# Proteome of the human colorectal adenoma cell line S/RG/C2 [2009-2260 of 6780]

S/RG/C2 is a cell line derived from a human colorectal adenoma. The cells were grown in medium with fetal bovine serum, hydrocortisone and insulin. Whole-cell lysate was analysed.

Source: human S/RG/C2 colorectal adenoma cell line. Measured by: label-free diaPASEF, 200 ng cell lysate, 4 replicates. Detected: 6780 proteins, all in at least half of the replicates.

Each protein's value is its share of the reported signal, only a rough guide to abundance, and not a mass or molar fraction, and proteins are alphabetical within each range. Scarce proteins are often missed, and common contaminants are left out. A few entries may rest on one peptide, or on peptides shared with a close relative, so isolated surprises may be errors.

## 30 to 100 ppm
ABI1 (Abl interactor 1); ACAD9 (Complex I assembly factor ACAD9, mitochondrial); ACBD3 (Golgi resident protein GCP60); ACLY (ATP-citrate synthase); ACOT1 (Acyl-coenzyme A thioesterase 1); ACOX1 (Peroxisomal acyl-coenzyme A oxidase 1); ACTG1 (Actin, cytoplasmic 2); ACYP2 (Acylphosphatase-2); ADAM15 (Disintegrin and metalloproteinase domain-containing protein 15); ADIRF (Adipogenesis regulatory factor); AFG3L2 (Mitochondrial inner membrane m-AAA protease component AFG3L2); AFTPH (Aftiphilin); AHSA1 (Activator of 90 kDa heat shock protein ATPase homolog 1); AKR1E2 (1,5-anhydro-D-fructose reductase); ALG2 (Alpha-1,3/1,6-mannosyltransferase ALG2); ANAPC13 (Anaphase-promoting complex subunit 13); ANKRD10 (Ankyrin repeat domain-containing protein 10); ANKRD54 (Ankyrin repeat domain-containing protein 54); ANXA13 (Annexin A13); AP1M2 (AP-1 complex subunit mu-2); ARHGAP18 (Rho GTPase-activating protein 18); ARL2 (ADP-ribosylation factor-like protein 2); ARMC10 (Armadillo repeat-containing protein 10); ATN1 (Atrophin-1); ATP5F1E/ATP5F1EP2 (ATP synthase F(1) complex subunit epsilon, mitochondrial); BCKDHB (2-oxoisovalerate dehydrogenase subunit beta, mitochondrial); BCL2L2 (Bcl-2-like protein 2); BLOC1S4 (Biogenesis of lysosome-related organelles complex 1 subunit 4); BROX (BRO1 domain-containing protein BROX); BTF3L4 (Transcription factor BTF3 homolog 4).
C12orf57 (Protein C10); C18orf32 (UPF0729 protein C18orf32); C1orf21 (Uncharacterized protein C1orf21); C9orf40 (Uncharacterized protein C9orf40); CAD (Multifunctional protein CAD); CAND1 (Cullin-associated NEDD8-dissociated protein 1); CANT1 (Soluble calcium-activated nucleotidase 1); CCDC174 (Coiled-coil domain-containing protein 174); CCDC90B (Coiled-coil domain-containing protein 90B, mitochondrial); CD2AP (CD2-associated protein); CDA (Cytidine deaminase); CDCA3 (Cell division cycle-associated protein 3); CDK11B (Cyclin-dependent kinase 11B); CDK12 (Cyclin-dependent kinase 12); CDKN2AIPNL (CDKN2AIP N-terminal-like protein); CEBPB (CCAAT/enhancer-binding protein beta); CGGBP1 (CGG triplet repeat-binding protein 1); CGREF1 (Cell growth regulator with EF hand domain protein 1); CHP2 (Calcineurin B homologous protein 2); CLCN2 (Chloride channel protein 2); CLIC4 (Chloride intracellular channel protein 4); COMMD6 (COMM domain-containing protein 6); COMTD1 (Catechol O-methyltransferase domain-containing protein 1); COX16 (Cytochrome c oxidase assembly protein COX16 homolog, mitochondrial); CRAT (Carnitine O-acetyltransferase); CRK (Adapter molecule crk); CSNK2B (Casein kinase II subunit beta); CYFIP1 (Cytoplasmic FMR1-interacting protein 1); CYP27A1 (Sterol 26-hydroxylase, mitochondrial); CYP51A1 (Lanosterol 14-alpha demethylase).
DAP3 (Small ribosomal subunit protein mS29); DHRS4 (Dehydrogenase/reductase SDR family member 4); DNAJA1 (DnaJ homolog subfamily A member 1); DNAJC9 (DnaJ homolog subfamily C member 9); DNPH1 (5-hydroxymethyl-dUMP N-hydrolase); DRAP1 (Dr1-associated corepressor); DUSP23 (Dual specificity protein phosphatase 23); DYNLL1 (Dynein light chain 1, cytoplasmic); EEF1E1 (Eukaryotic translation elongation factor 1 epsilon-1); EI24 (Etoposide-induced protein 2.4 homolog); EIF1AX (Eukaryotic translation initiation factor 1A, X-chromosomal); EIF2S3 (Eukaryotic translation initiation factor 2 subunit 3); EIF3A (Eukaryotic translation initiation factor 3 subunit A); EIF3I (Eukaryotic translation initiation factor 3 subunit I); EIF4G2 (Eukaryotic translation initiation factor 4 gamma 2); EIF5 (Eukaryotic translation initiation factor 5); EMC1 (ER membrane protein complex subunit 1); EMC4 (ER membrane protein complex subunit 4); EMG1 (Ribosomal RNA small subunit methyltransferase NEP1); ERMP1 (Endoplasmic reticulum metallopeptidase 1); FAAH (Fatty-acid amide hydrolase 1); FAM114A2 (Protein FAM114A2); FAM184A (Protein FAM184A); FARP2 (FERM, ARH/RhoGEF and pleckstrin domain protein 2); FDX2 (Ferredoxin-2, mitochondrial); FKBP5 (Peptidyl-prolyl cis-trans isomerase FKBP5); FXR1 (RNA-binding protein FXR1); GALNT5 (Polypeptide N-acetylgalactosaminyltransferase 5); GART (Trifunctional purine biosynthetic protein adenosine-3); GDE1 (Glycerophosphodiester phosphodiesterase 1).
GFM1 (Elongation factor G, mitochondrial); GGA1 (ADP-ribosylation factor-binding protein GGA1); GHITM (Growth hormone-inducible transmembrane protein); GINS3 (DNA replication complex GINS protein PSF3); GOLPH3L (Golgi phosphoprotein 3-like); GORASP2 (Golgi reassembly-stacking protein 2); GPC4 (Glypican-4); GPD1L (Glycerol-3-phosphate dehydrogenase 1-like protein); GPS2 (G protein pathway suppressor 2); GTF2H5 (General transcription factor IIH subunit 5); HARS1 (Histidine--tRNA ligase, cytoplasmic); HDLBP (Vigilin); HNF1A (Hepatocyte nuclear factor 1-alpha); HTATIP2 (Protein HTATIP2); IARS2 (Isoleucine--tRNA ligase, mitochondrial); IL10RB (Interleukin-10 receptor subunit beta); ILF2 (Interleukin enhancer-binding factor 2); INIP (SOSS complex subunit C); ITGB5 (Integrin beta-5); JAK1 (Tyrosine-protein kinase JAK1); KIAA1191 (Putative monooxygenase p33MONOX); KIAA1217 (Sickle tail protein homolog); KIAA1671 (Uncharacterized protein KIAA1671); KIAA2013 (Uncharacterized protein KIAA2013); KITLG (Kit ligand); KNSTRN (Small kinetochore-associated protein); KRAS (GTPase KRas); LONP1 (Lon protease homolog, mitochondrial); LRRC1 (Leucine-rich repeat-containing protein 1); LRRC19 (Leucine-rich repeat-containing protein 19).
LRRC57 (Leucine-rich repeat-containing protein 57); MANBA (Beta-mannosidase); MAPKAPK5 (MAP kinase-activated protein kinase 5); MCRIP1 (Mapk-regulated corepressor-interacting protein 1); MEAF6 (Chromatin modification-related protein MEAF6); MED30 (Mediator of RNA polymerase II transcription subunit 30); MED8 (Mediator of RNA polymerase II transcription subunit 8); MGAM2 (Probable maltase-glucoamylase 2); MIER1 (Mesoderm induction early response protein 1); MPDU1 (Mannose-P-dolichol utilization defect 1 protein); MPHOSPH10 (U3 small nucleolar ribonucleoprotein protein MPP10); MRPL30 (Large ribosomal subunit protein uL30m); MRPL40 (Large ribosomal subunit protein mL40); MRPS18B (Small ribosomal subunit protein mS40); MRPS33 (Small ribosomal subunit protein mS33); MSI2 (RNA-binding protein Musashi homolog 2); MST1R (Macrophage-stimulating protein receptor); MTHFD2 (Bifunctional methylenetetrahydrofolate dehydrogenase/cyclohydrolase, mitochondrial); MTX2 (Metaxin-2); NAA10 (N-alpha-acetyltransferase 10); NAP1L5 (Nucleosome assembly protein 1-like 5); NCOA6 (Nuclear receptor coactivator 6); NCR3LG1 (Natural cytotoxicity triggering receptor 3 ligand 1); NDRG3 (Protein NDRG3); NDUFB2 (NADH dehydrogenase [ubiquinone] 1 beta subcomplex subunit 2, mitochondrial); NDUFB5 (NADH dehydrogenase [ubiquinone] 1 beta subcomplex subunit 5, mitochondrial); NIPSNAP1 (Protein NipSnap homolog 1); NNT (NAD(P) transhydrogenase, mitochondrial); NOP2 (28S rRNA (cytosine(4447)-C(5))-methyltransferase); NRBF2 (Nuclear receptor-binding factor 2).
NTPCR (Cancer-related nucleoside-triphosphatase); NUBP1 (Cytosolic Fe-S cluster assembly factor NUBP1); NUDT5 (ADP-sugar pyrophosphatase); NUP98 (Nuclear pore complex protein Nup98-Nup96); OS9 (Protein OS-9); P2RX4 (P2X purinoceptor 4); PAF1 (RNA polymerase II-associated factor 1 homolog); PALM2AKAP2 (PALM2-AKAP2 fusion protein); PARP4 (Protein mono-ADP-ribosyltransferase PARP4); PBXIP1 (Pre-B-cell leukemia transcription factor-interacting protein 1); PDIA5 (Protein disulfide-isomerase A5); PGCKA1 (PDCD10 and GCKIII kinases-associated protein 1); PHC2 (Polyhomeotic-like protein 2); PIN4 (Peptidyl-prolyl cis-trans isomerase NIMA-interacting 4); PLOD2 (Procollagen-lysine,2-oxoglutarate 5-dioxygenase 2); PMPCA (Mitochondrial-processing peptidase subunit alpha); PPIE (Peptidyl-prolyl cis-trans isomerase E); PPME1 (Protein phosphatase methylesterase 1); PPP1R12A (Protein phosphatase 1 regulatory subunit 12A); PRPF8 (Pre-mRNA-processing-splicing factor 8); PRRC1 (Protein PRRC1); PSMB4 (Proteasome subunit beta type-4); PSMC5 (26S proteasome regulatory subunit 8); PSMD6 (26S proteasome non-ATPase regulatory subunit 6); PSMD9 (26S proteasome non-ATPase regulatory subunit 9); PTPRK (Receptor-type tyrosine-protein phosphatase kappa); PXN (Paxillin); PYM1 (Partner of Y14 and mago); RAB20 (Ras-related protein Rab-20); RAB8B (Ras-related protein Rab-8B).
RABL6 (Rab-like protein 6); RAI14 (Ankycorbin); RBM7 (RNA-binding protein 7); RFXAP (Regulatory factor X-associated protein); RING1 (E3 ubiquitin-protein ligase RING1); RNF114 (E3 ubiquitin-protein ligase RNF114); RNPS1 (RNA-binding protein with serine-rich domain 1); ROCK2 (Rho-associated protein kinase 2); RPL32 (Large ribosomal subunit protein eL32); RUFY1 (RUN and FYVE domain-containing protein 1); RUVBL2 (RuvB-like 2); RWDD4 (RWD domain-containing protein 4); SAFB2 (Scaffold attachment factor B2); SARG (Specifically androgen-regulated gene protein); SART1 (U4/U6.U5 tri-snRNP-associated protein 1); SCRIB (Protein scribble homolog); SDCBP2 (Syntenin-2); SEC13 (Protein SEC13 homolog); SELENOS (Selenoprotein S); SF3B1 (Splicing factor 3B subunit 1); SIGIRR (Single Ig IL-1-related receptor); SIKE1 (Suppressor of IKBKE 1); SLC27A2 (Long-chain fatty acid transport protein 2); SLC5A6 (Sodium-dependent multivitamin transporter); SMS (Spermine synthase); SNAPIN (SNARE-associated protein Snapin); SNRPD3 (Small nuclear ribonucleoprotein Sm D3); SNX1 (Sorting nexin-1); SNX12 (Sorting nexin-12); SON (Protein SON).
SRA1 (Steroid receptor RNA activator 1); SRM (Spermidine synthase); SS18L2 (SS18-like protein 2); SSBP3 (Single-stranded DNA-binding protein 3); STAM (Signal transducing adapter molecule 1); STAU1 (Double-stranded RNA-binding protein Staufen homolog 1); STK26 (Serine/threonine-protein kinase 26); STRAP (Serine-threonine kinase receptor-associated protein); STX16 (Syntaxin-16); TAF10 (Transcription initiation factor TFIID subunit 10); THBS1 (Thrombospondin-1); TJP3 (Tight junction protein ZO-3); TKFC (Triokinase/FMN cyclase); TLN1 (Talin-1); TMED4 (Transmembrane emp24 domain-containing protein 4); TMEM205 (Transmembrane protein 205); TMEM43 (Transmembrane protein 43); TMEM97 (Sigma intracellular receptor 2); TMPRSS4 (Transmembrane protease serine 4); TOLLIP (Toll-interacting protein); TOP1 (DNA topoisomerase 1); TPPP (Tubulin polymerization-promoting protein); TPRN (Taperin); TSPAN15 (Tetraspanin-15); TSPO (Translocator protein); TTC19 (Tetratricopeptide repeat protein 19, mitochondrial); TUBA4B (Tubulin-like protein alpha-4B); TXNDC9 (Thioredoxin domain-containing protein 9); TXNRD2 (Thioredoxin reductase 2, mitochondrial); U2AF2 (Splicing factor U2AF 65 kDa subunit).
U2SURP (U2 snRNP-associated SURP motif-containing protein); UBE2A (Ubiquitin-conjugating enzyme E2 A); UBE2D3 (Ubiquitin-conjugating enzyme E2 D3); UBE2G2 (Ubiquitin-conjugating enzyme E2 G2); UFD1 (Ubiquitin recognition factor in ER-associated degradation protein 1); UQCR10 (Cytochrome b-c1 complex subunit 9); USF2 (Upstream stimulatory factor 2); WDR33 (pre-mRNA 3' end processing protein WDR33); ZBTB7B (Zinc finger and BTB domain-containing protein 7B); ZC3H15 (Zinc finger CCCH domain-containing protein 15); ZC3H18 (Zinc finger CCCH domain-containing protein 18); ZMPSTE24 (CAAX prenyl protease 1 homolog).